## Lipase maturation factor (lmf2b) in Danio rerio [F1Q4Q4]

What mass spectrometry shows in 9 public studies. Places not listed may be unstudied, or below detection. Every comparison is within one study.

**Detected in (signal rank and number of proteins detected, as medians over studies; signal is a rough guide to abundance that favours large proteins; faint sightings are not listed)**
- liver  no. 930 of 5200 (1 study)
- embryo  no. 840 of 3800 (1 study)
- larva  no. 1100 of 3700 (2 studies, 880 to 1200)
- larval trunk  no. 1600 of 5700 (1 study)
- endothelial cells  no. 1200 of 2000 (1 study)
- atrium  no. 2000 of 5300 (1 study)
- ventricle  no. 2100 of 5000 (1 study)
- eye  no. 1600 of 2700 (1 study)
- sperm  no. 2500 of 4700 (1 study)